Os01g0761300 Os01g0761300 protein, Oryza sativa

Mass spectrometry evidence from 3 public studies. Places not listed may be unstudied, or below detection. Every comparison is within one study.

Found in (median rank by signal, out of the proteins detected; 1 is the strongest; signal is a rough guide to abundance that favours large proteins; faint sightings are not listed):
shoot — no. 1600 of 4300 (1 study)
shoot (Oryza sativa with Rhizoctonia solani) — no. 1700 of 4300 (1 study)
leaf — no. 3700 of 7000 (2 studies, 2800 to 4600)